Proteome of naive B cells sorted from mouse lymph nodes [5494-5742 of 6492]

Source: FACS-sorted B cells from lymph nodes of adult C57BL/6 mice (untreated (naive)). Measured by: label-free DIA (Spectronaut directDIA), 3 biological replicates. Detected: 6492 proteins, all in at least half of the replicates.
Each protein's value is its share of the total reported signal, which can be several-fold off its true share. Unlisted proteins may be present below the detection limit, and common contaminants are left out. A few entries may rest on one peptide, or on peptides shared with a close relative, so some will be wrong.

Clcn3 (H(+)/Cl(-) exchange transporter 3): 2.1 ppm; Spata13 (Spermatogenesis-associated protein 13): 2.1 ppm; Tmem143 (Transmembrane protein 143): 2.1 ppm; Yipf5 (Protein YIPF5): 2.1 ppm; Tfcp2 (Alpha-globin transcription factor CP2): 2.1 ppm; Emc6 (ER membrane protein complex subunit 6): 2.1 ppm; Shpk (Sedoheptulokinase): 2.1 ppm; Ptpmt1 (Phosphatidylglycerophosphatase and protein-tyrosine phosphatase 1): 2.1 ppm; Bcl2l11 (Bcl-2-like protein 11): 2.1 ppm; Calcoco1 (Calcium-binding and coiled-coil domain-containing protein 1): 2.1 ppm; Gmpr (GMP reductase 1): 2.1 ppm.
Tmem259 (Membralin): 2.1 ppm; P03976 (Ig kappa chain V-II region 17S29.1): 2.1 ppm; Ldb1 (LIM domain-binding protein 1): 2.1 ppm; Gxylt1 (Glucoside xylosyltransferase 1): 2.1 ppm; Cd209b (CD209 antigen-like protein B): 2.1 ppm; Tbc1d22b (Q80TBC1 domain family, member 22B): 2 ppm; Pitpnm2 (Membrane-associated phosphatidylinositol transfer protein 2): 2 ppm; Fxyd5 (FXYD domain-containing ion transport regulator 5): 2 ppm; Gnaq (Guanine nucleotide-binding protein G(q) subunit alpha): 2 ppm; Pms1 (Q8PMS1 homolog 1, mismatch repair system component): 2 ppm; Znf746 (Zinc finger protein 746): 2 ppm.
Pnpla8 (Calcium-independent phospholipase A2-gamma): 2 ppm; Slc25a35 (Solute carrier family 25 member 35): 2 ppm; Pop5 (Ribonuclease P/MRP protein subunit POP5): 2 ppm; Mrps18c (Small ribosomal subunit protein bS18m): 2 ppm; Basp1 (Brain acid soluble protein 1): 2 ppm; Tmem175 (Endosomal/lysosomal proton channel TMEM175): 2 ppm; Timm21 (Mitochondrial import inner membrane translocase subunit Tim21): 2 ppm; Hacl1 (2-hydroxyacyl-CoA lyase 1): 2 ppm; Mon1a (Vacuolar fusion protein MON1 homolog A): 2 ppm; Slc30a6 (Zinc transporter 6): 2 ppm; Tubgcp5 (Gamma-tubulin complex component 5): 2 ppm.
Usp30 (Ubiquitin carboxyl-terminal hydrolase 30): 2 ppm; Pcyox1l (Prenylcysteine oxidase 1-like): 2 ppm; Pigx (GPI alpha-1,4-mannosyltransferase I, stabilizing subunit): 2 ppm; Ntaq1 (Protein N-terminal glutamine amidohydrolase): 2 ppm; Phkb (Phosphorylase b kinase regulatory subunit beta): 2 ppm; Pofut2 (GDP-fucose protein O-fucosyltransferase 2): 2 ppm; F13b (Coagulation factor XIII B chain): 2 ppm; Rabepk (Rab9 effector protein with kelch motifs): 2 ppm; Dusp11 (RNA/RNP complex-1-interacting phosphatase): 2 ppm; Ell3 (RNA polymerase II elongation factor ELL3): 2 ppm; Ubac1 (Ubiquitin-associated domain-containing protein 1): 2 ppm.
Ube3b (Ubiquitin-protein ligase E3B): 2 ppm; Lin9 (Protein lin-9 homolog): 2 ppm; Tmem256 (Transmembrane protein 256): 2 ppm, found in 2 of 3; Tmem230 (Transmembrane protein 230): 2 ppm; Cmc2 (COX assembly mitochondrial protein 2 homolog): 2 ppm; Wrap53 (Telomerase Cajal body protein 1): 2 ppm; Fbxo46 (F-box only protein 46): 2 ppm; Fundc1 (FUN14 domain-containing protein 1): 2 ppm; Samd1 (Sterile alpha motif domain-containing protein 1): 2 ppm, found in 2 of 3; Mrps12 (Small ribosomal subunit protein uS12m): 2 ppm; Pdp2 ([Pyruvate dehydrogenase [acetyl-transferring]]-phosphatase 2, mitochondrial): 2 ppm.
Dock5 (Dedicator of cytokinesis protein 5): 2 ppm, found in 2 of 3; Cask (Peripheral plasma membrane protein CASK): 2 ppm, found in 2 of 3; Znf131 (Zinc finger protein 131): 2 ppm; Sla (Src-like-adapter): 2 ppm; Sirt5 (NAD-dependent protein deacylase sirtuin-5, mitochondrial): 2 ppm; Cmc4 (Cx9C motif-containing protein 4): 1.9 ppm; Zdhhc17 (Palmitoyltransferase ZDHHC17): 1.9 ppm; Pinx1 (PIN2/TERF1-interacting telomerase inhibitor 1): 1.9 ppm; C1galt1c1 (C1GALT1-specific chaperone 1): 1.9 ppm; Ctnna1 (Catenin alpha-1): 1.9 ppm; Jtb (Protein JTB): 1.9 ppm.
Klf16 (Krueppel-like factor 16): 1.9 ppm; Ttf2 (Transcription termination factor 2): 1.9 ppm; Bpgm (Bisphosphoglycerate mutase): 1.9 ppm; Znf451 (E3 SUMO-protein ligase ZNF451): 1.9 ppm; Ubl3 (Ubiquitin-like protein 3): 1.9 ppm; Tmprss13 (Transmembrane protease serine 13): 1.9 ppm; Rnf220 (E3 ubiquitin-protein ligase Rnf220): 1.9 ppm; Ube2d1 (Ubiquitin-conjugating enzyme E2 D1): 1.9 ppm; Slc7a5 (Large neutral amino acids transporter small subunit 1): 1.9 ppm; Irgm2 (Immunity-related GTPase family M protein 2): 1.9 ppm; Hpcal1 (Hippocalcin-like protein 1): 1.9 ppm.
Epm2aip1 (EPM2A-interacting protein 1): 1.9 ppm; Cep44 (Centrosomal protein of 44 kDa): 1.9 ppm; Daglb (Diacylglycerol lipase-beta): 1.9 ppm; Prkag2 (5'-AMP-activated protein kinase subunit gamma-2): 1.9 ppm; Mtmr4 (Phosphatidylinositol-3,5-bisphosphate 3-phosphatase MTMR4): 1.9 ppm; Klhl6 (Kelch-like protein 6): 1.9 ppm; Dtd2 (D-aminoacyl-tRNA deacylase 2): 1.9 ppm; Dgke (Diacylglycerol kinase epsilon): 1.9 ppm; Kdm4b (Lysine-specific demethylase 4B): 1.9 ppm; Pdrg1 (p53 and DNA damage-regulated protein 1): 1.9 ppm; Snx19 (Sorting nexin-19): 1.9 ppm.
Alyref2 (Aly/REF export factor 2): 1.9 ppm; Oxnad1 (Oxidoreductase NAD-binding domain-containing protein 1): 1.9 ppm; Akt1s1 (Proline-rich AKT1 substrate 1): 1.9 ppm; Snx18 (Sorting nexin-18): 1.9 ppm; Rab28 (Ras-related protein Rab-28): 1.9 ppm; Rab3d (Ras-related protein Rab-3D): 1.9 ppm, found in 2 of 3; Rbm43 (RNA-binding protein 43): 1.9 ppm; Stx17 (Syntaxin-17): 1.9 ppm; Mbnl3 (Muscleblind-like protein 3): 1.9 ppm; Spp2 (Secreted phosphoprotein 24): 1.8 ppm; Znf276 (Zinc finger protein 276): 1.8 ppm.
H2bc3 (Histone H2B type 1-B): 1.8 ppm; Chchd1 (Small ribosomal subunit protein mS37): 1.8 ppm; Dcun1d4 (DCN1-like protein 4): 1.8 ppm; P01665 (Ig kappa chain V-III region PC 7043): 1.8 ppm; Fam177a1 (Protein FAM177A1): 1.8 ppm; Fbxl15 (F-box/LRR-repeat protein 15): 1.8 ppm; Brpf3 (Bromodomain and PHD finger-containing protein 3): 1.8 ppm; Scaper (B2S phase cyclin A-associated protein in the ER): 1.8 ppm; Ccdc59 (Thyroid transcription factor 1-associated protein 26): 1.8 ppm; Dennd11 (DENN domain-containing protein 11): 1.8 ppm; Mtatp8 (ATP synthase F(0) complex subunit 8): 1.8 ppm.
Ccdc174 (Coiled-coil domain-containing protein 174): 1.8 ppm; Pip4p2 (Type 2 phosphatidylinositol 4,5-bisphosphate 4-phosphatase): 1.8 ppm; Lrrc8a (Volume-regulated anion channel subunit LRRC8A): 1.8 ppm; Cox6a1 (Cytochrome c oxidase subunit 6A1, mitochondrial): 1.8 ppm; Strada (STE20-related kinase adapter protein alpha): 1.8 ppm; Prxl2b (Prostamide/prostaglandin F synthase): 1.8 ppm; Acad11 (Acyl-CoA dehydrogenase family member 11): 1.8 ppm; Tefm (Transcription elongation factor, mitochondrial): 1.8 ppm; Mto1 (5-taurinomethyluridine-[tRNA] synthase subunit MTO1, mitochondrial): 1.8 ppm; Tyw5 (tRNA wybutosine-synthesizing protein 5): 1.8 ppm; Sh2b1 (SH2B adapter protein 1): 1.8 ppm.
Msmo1 (Methylsterol monooxygenase 1): 1.8 ppm; Mapk8 (Mitogen-activated protein kinase 8): 1.8 ppm; Uxt (Protein UXT): 1.8 ppm; Baiap2 (BAR/IMD domain-containing adapter protein 2): 1.8 ppm; Tmco4 (Transmembrane and coiled-coil domain-containing protein 4): 1.8 ppm; Dph6 (Diphthine--ammonia ligase): 1.7 ppm; Kctd16 (BTB/POZ domain-containing protein KCTD16): 1.7 ppm; Ccdc167 (Coiled-coil domain-containing protein 167): 1.7 ppm; Panx1 (Pannexin-1): 1.7 ppm; Abca3 (Phospholipid-transporting ATPase ABCA3): 1.7 ppm; Gsdma (Gasdermin-A): 1.7 ppm.
Nrbf2 (Nuclear receptor-binding factor 2): 1.7 ppm; B3galt6 (Beta-1,3-galactosyltransferase 6): 1.7 ppm; C7 (Complement component C7): 1.7 ppm; Vps13b (Intermembrane lipid transfer protein VPS13B): 1.7 ppm; Mblac2 (Acyl-coenzyme A thioesterase MBLAC2): 1.7 ppm; Q5EBG8 (Uncharacterized protein C1orf50 homolog): 1.7 ppm; Mef2a (Myocyte-specific enhancer factor 2A): 1.7 ppm; Zcchc2 (Zinc finger CCHC domain-containing protein 2): 1.7 ppm; Fbxl18 (E9F-box and leucine-rich repeat protein 18): 1.7 ppm; Csgalnact2 (Chondroitin sulfate N-acetylgalactosaminyltransferase 2): 1.7 ppm; Egr3 (Early growth response protein 3): 1.7 ppm.
Mpnd (MPN domain-containing protein): 1.7 ppm; Stard7 (StAR-related lipid transfer protein 7, mitochondrial): 1.7 ppm; Slc35a1 (CMP-sialic acid transporter): 1.7 ppm; Zc3h10 (Zinc finger CCCH domain-containing protein 10): 1.7 ppm; Rabggtb (Geranylgeranyl transferase type-2 subunit beta): 1.7 ppm; Patz1 (POZ (BTB) and AT hook-containing zinc finger 1): 1.7 ppm; Eaf1 (ELL-associated factor 1): 1.7 ppm, found in 2 of 3; Iqcb1 (IQ calmodulin-binding motif-containing protein 1): 1.7 ppm; Znf319 (Zinc finger protein 319): 1.7 ppm; Lrrc14 (Leucine-rich repeat-containing protein 14): 1.7 ppm; Gabarap (Gamma-aminobutyric acid receptor-associated protein): 1.7 ppm.
Slx4 (Structure-specific endonuclease subunit SLX4): 1.7 ppm; Hip1 (Huntingtin-interacting protein 1): 1.7 ppm; Tmem41b (Transmembrane protein 41B): 1.7 ppm; Tax1bp3 (Tax1-binding protein 3): 1.7 ppm, found in 2 of 3; D3Ertd751e (UPF0462 protein C4orf33 homolog): 1.7 ppm, found in 2 of 3; Nmnat3 (Nicotinamide/nicotinic acid mononucleotide adenylyltransferase 3): 1.6 ppm; Sipa1l1 (Signal-induced proliferation-associated 1-like protein 1): 1.6 ppm; Svbp (Small vasohibin-binding protein): 1.6 ppm; Ifi208 (Interferon-activable protein 208): 1.6 ppm; Zcchc7 (Zinc finger CCHC domain-containing protein 7): 1.6 ppm; Ndufaf5 (Arginine-hydroxylase NDUFAF5, mitochondrial): 1.6 ppm.
Uqcc2 (Ubiquinol-cytochrome c reductase complex assembly factor 2): 1.6 ppm; Kif1a (Kinesin-like protein KIF1A): 1.6 ppm; Slc25a32 (Solute carrier family 25 member 32): 1.6 ppm; Trim27 (Zinc finger protein RFP): 1.6 ppm; Asb3 (Ankyrin repeat and SOCS box protein 3): 1.6 ppm; Uqcc1 (Ubiquinol-cytochrome c reductase complex assembly factor 1): 1.6 ppm; Zcchc9 (Zinc finger CCHC domain-containing protein 9): 1.6 ppm; Luzp1 (Leucine zipper protein 1): 1.6 ppm, found in 2 of 3; Fcho2 (F-BAR domain only protein 2): 1.6 ppm; Tarbp1 (tRNA (guanosine(18)-2'-O)-methyltransferase TARBP1): 1.6 ppm; Rnf185 (E3 ubiquitin-protein ligase RNF185): 1.6 ppm.
Klhl42 (Kelch-like protein 42): 1.6 ppm; Srr (Serine racemase): 1.6 ppm; Chchd4 (Mitochondrial intermembrane space import and assembly protein 40): 1.6 ppm; Tdrd6 (Tudor domain-containing protein 6): 1.6 ppm, found in 2 of 3; Rusc1 (AP-4 complex accessory subunit RUSC1): 1.6 ppm; Impa2 (Inositol monophosphatase 2): 1.6 ppm; Mknk1 (MAP kinase-interacting serine/threonine-protein kinase 1): 1.6 ppm; Gpr107 (Protein GPR107): 1.6 ppm; Polr3k (DNA-directed RNA polymerase III subunit RPC10): 1.6 ppm; Snn (Stannin): 1.6 ppm; Leng1 (Leukocyte receptor cluster member 1 homolog): 1.6 ppm.
Plaur (Urokinase plasminogen activator surface receptor): 1.6 ppm; Golm1 (Golgi membrane protein 1): 1.6 ppm; Polr3d (DNA-directed RNA polymerase III subunit RPC4): 1.6 ppm; Gngt2 (Guanine nucleotide-binding protein G(I)/G(S)/G(O) subunit gamma-T2): 1.6 ppm; Ksr1 (Kinase suppressor of Ras 1): 1.6 ppm; Dennd1a (DENN domain-containing protein 1A): 1.6 ppm; Rpusd3 (Mitochondrial mRNA pseudouridine synthase Rpusd3): 1.6 ppm; Tgm2 (Protein-glutamine gamma-glutamyltransferase 2): 1.6 ppm; Mapk7 (Mitogen-activated protein kinase 7): 1.6 ppm; Pmvk (Phosphomevalonate kinase): 1.5 ppm; Nlrx1 (NLR family member X1): 1.5 ppm.
Mus81 (Structure-specific endonuclease subunit MUS81): 1.5 ppm; Itfg1 (T-cell immunomodulatory protein): 1.5 ppm; Plaat3 (Phospholipase A and acyltransferase 3): 1.5 ppm; Snupn (Snurportin-1): 1.5 ppm; Abcg3 (ATP-binding cassette sub-family G member 3): 1.5 ppm; Med7 (Mediator of RNA polymerase II transcription subunit 7): 1.5 ppm; Rhbdd1 (Rhomboid-related protein 4): 1.5 ppm; Cln5 (Bis(monoacylglycero)phosphate synthase CLN5): 1.5 ppm; Dnajb12 (DnaJ homolog subfamily B member 12): 1.5 ppm; Senp8 (Sentrin-specific protease 8): 1.5 ppm; Fcrl5 (Fc receptor-like protein 5): 1.5 ppm.
Ciita (MHC class II transactivator): 1.5 ppm; Sdf4 (45 kDa calcium-binding protein): 1.5 ppm; Resf1 (Retroelement silencing factor 1): 1.5 ppm; Ddx28 (Probable ATP-dependent RNA helicase DDX28): 1.5 ppm; Kptn (KICSTOR complex protein kaptin): 1.5 ppm; Q8BGC1 (UPF0489 protein C5orf22 homolog): 1.5 ppm; Mcee (Methylmalonyl-CoA epimerase, mitochondrial): 1.5 ppm; Akr1e2 (1,5-anhydro-D-fructose reductase): 1.5 ppm; Znf146 (Zinc finger protein OZF): 1.5 ppm; Pex6 (Peroxisomal ATPase PEX6): 1.5 ppm; Csrp2 (Cysteine and glycine-rich protein 2): 1.5 ppm.
Pon3 (Serum paraoxonase/lactonase 3): 1.5 ppm, found in 2 of 3; Tom1l2 (TOM1-like protein 2): 1.5 ppm; Map3k8 (Mitogen-activated protein kinase kinase kinase 8): 1.5 ppm; Rad54l2 (Helicase ARIP4): 1.5 ppm; Msl2 (E3 ubiquitin-protein ligase MSL2): 1.5 ppm; Prmt7 (Protein arginine N-methyltransferase 7): 1.5 ppm; Ppp1r16b (Protein phosphatase 1 regulatory inhibitor subunit 16B): 1.5 ppm; Selenow (Selenoprotein W): 1.5 ppm; Irgc (Interferon-inducible GTPase 5): 1.5 ppm, found in 2 of 3; Taf12 (Transcription initiation factor TFIID subunit 12): 1.5 ppm, found in 2 of 3; Ndst1 (Bifunctional heparan sulfate N-deacetylase/N-sulfotransferase 1): 1.5 ppm.
Edrf1 (Erythroid differentiation-related factor 1): 1.5 ppm; Tpmt (Thiopurine S-methyltransferase): 1.5 ppm; Itga6 (Integrin alpha-6): 1.5 ppm; Prr5 (Proline-rich protein 5): 1.5 ppm; Wdr47 (WD repeat-containing protein 47): 1.4 ppm; Zmat1 (Zinc finger matrin-type protein 1): 1.4 ppm; Clpb (Mitochondrial disaggregase): 1.4 ppm; Bst2 (Bone marrow stromal antigen 2): 1.4 ppm; Tmem243 (A0A0G2Transmembrane protein 243, mitochondrial): 1.4 ppm, found in 2 of 3; Tdg (G/T mismatch-specific thymine DNA glycosylase): 1.4 ppm; Bloc1s6 (Biogenesis of lysosome-related organelles complex 1 subunit 6): 1.4 ppm.
Crcp (DNA-directed RNA polymerase III subunit RPC9): 1.4 ppm; Yif1a (Protein YIF1A): 1.4 ppm; Hook1 (Protein Hook homolog 1): 1.4 ppm, found in 2 of 3; Irak1 (Interleukin-1 receptor-associated kinase 1): 1.4 ppm; Higd1a (HIG1 domain family member 1A, mitochondrial): 1.4 ppm; Hax1 (HCLS1-associated protein X-1): 1.4 ppm; Tango6 (Transport and Golgi organization protein 6 homolog): 1.4 ppm.